RANBP1B, Ran-binding protein 1 homolog b in Arabidopsis thaliana

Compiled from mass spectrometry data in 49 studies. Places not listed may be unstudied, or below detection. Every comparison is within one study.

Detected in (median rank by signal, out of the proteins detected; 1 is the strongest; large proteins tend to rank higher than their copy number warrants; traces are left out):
  mature pollen — rank 920 of 3700 (1 study)
  rosette — rank 840 of 2500 (3 studies, 520 to 2600)
  whole plant — rank 1400 of 4600 (5 studies, 1400 to 1900)
  seedling — rank 1400 of 4700 (12 studies, middle half 1200 to 1700)
  leaf — rank 1100 of 2700 (10 studies, middle half 720 to 1400)
  root — rank 1700 of 5700 (6 studies, 1300 to 3800)
  cultured cells — rank 1400 of 3500 (3 studies, 1100 to 1500)
  dry seed — rank 1300 of 2800 (1 study)
  shoot — rank 2000 of 4400 (5 studies, 1600 to 2900)
  leaf epidermis — rank 1900 of 3700 (1 study)
  leaf epidermis (Arabidopsis thaliana with Fusarium graminearum) — rank 2100 of 3600 (1 study)
  cell suspension culture — rank 2500 of 4800 (1 study)
  seed — rank 3600 of 7800 (1 study)

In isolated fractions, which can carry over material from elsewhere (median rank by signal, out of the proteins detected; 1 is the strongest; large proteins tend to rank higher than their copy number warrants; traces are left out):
  hypocotyl, cytosol — rank 280 of 2900 (1 study)
  germinating seed, heat-stable proteome — rank 130 of 490 (1 study)
  seedling, heat-stable proteome — rank 190 of 650 (1 study)
  cell suspension culture, soluble fraction — rank 1000 of 6000 (1 study)

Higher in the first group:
  proUBQ10::sfGFP-MfnG (OMY-producing) vs wild type [roots of 14-day-old Arabidopsis thaliana seedlings grown on MS Gelzan plates]: 2-fold (n=3)
  48 h vs 26 h after imbibition [seeds of Arabidopsis thaliana Col-0]: 4.5-fold (n=3)
  imbibed (48 h) vs after-ripened seeds, monosomal fraction [seeds of Arabidopsis thaliana accession Cvi-0]: 2.9-fold (n=3)
  nitrogen starvation vs control with nitrogen [Arabidopsis thaliana Col-0 plants]: 1.5-fold (n=4)
  nitrogen starvation vs control with nitrogen, in atg7 knockout [Arabidopsis thaliana plants]: 1.5-fold (n=4)